## ACSS2 – Propionate--CoA ligase in Sus scrofa

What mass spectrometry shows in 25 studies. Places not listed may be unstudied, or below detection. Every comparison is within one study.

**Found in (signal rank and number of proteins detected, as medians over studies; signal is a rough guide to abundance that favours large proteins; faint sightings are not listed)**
duodenum  rank 340 of 3500 (1 study)
stomach pylorus  rank 320 of 3000 (1 study)
distal colon  rank 380 of 3200 (1 study)
stomach fundus  rank 340 of 2400 (1 study)
breast  rank 380 of 2200 (1 study)
ileum  rank 490 of 3300 (1 study)
proximal colon  rank 520 of 3500 (1 study)
right ventricle  rank 670 of 5000 (1 study)
left ventricle  rank 730 of 5000 (1 study)
liver  rank 690 of 3700 (2 studies, 360 to 1000)
right atrium  rank 940 of 5200 (1 study)
jejunum  rank 810 of 3500 (1 study)
left atrium  rank 1000 of 5200 (1 study)
cecum  rank 930 of 3500 (1 study)
heart left ventricle  rank 770 of 2400 (2 studies, 760 to 780)
heart  rank 740 of 1400 (1 study)
airway leukocytes  rank 1000 of 2400 (1 study)
endometrium  rank 1900 of 5100 (1 study)
peripheral blood mononuclear cells  rank 1400 of 2800 (1 study)
longissimus dorsi muscle  rank 1900 of 5100 (1 study)
skeletal muscle  rank 1500 of 3000 (1 study)
heart  rank 1400 of 2400 (1 study)
lung upper lobe  rank 1700 of 2900 (1 study)
pancreatic ductal organoids  rank 2900 of 8300 (1 study)
lung lower lobe  rank 1800 of 3200 (1 study)
lung  rank 2100 of 4200 (2 studies, 1600 to 2600)
kidney  rank 2100 of 3300 (1 study)
lung  rank 2500 of 4600 (1 study)
cerebral cortex  rank 2600 of 4600 (1 study)
caudate nucleus  rank 3200 of 5100 (1 study)
pancreas  rank 3700 of 6500 (2 studies, 3600 to 3900)
pituitary gland  rank 3800 of 6400 (1 study)

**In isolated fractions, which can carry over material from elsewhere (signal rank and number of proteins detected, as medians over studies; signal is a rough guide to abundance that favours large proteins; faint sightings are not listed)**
liver, cytosol  rank 210 of 1300 (1 study)
liver, microsomes  rank 350 of 1800 (1 study)

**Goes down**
abdominal sepsis with early APRV vs sham laparotomy, in blood plasma of female Yorkshire pigs depleted of abundant proteins, 36 h into the experiment: 2.6x (n=4)